**Clostridioides difficile ftsH1 ATP-dependent zinc metalloprotease FtsH**

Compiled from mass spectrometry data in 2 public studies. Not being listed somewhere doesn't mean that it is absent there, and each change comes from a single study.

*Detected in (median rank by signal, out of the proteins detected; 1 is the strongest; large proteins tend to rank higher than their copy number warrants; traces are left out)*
• spores; #550 of 1100 (1 study)
• cultured cells; #1000 of 1900 (1 study)
• cultured cells (Clostridioides difficile with Agathobacter rectalis); #1000 of 1700 (1 study)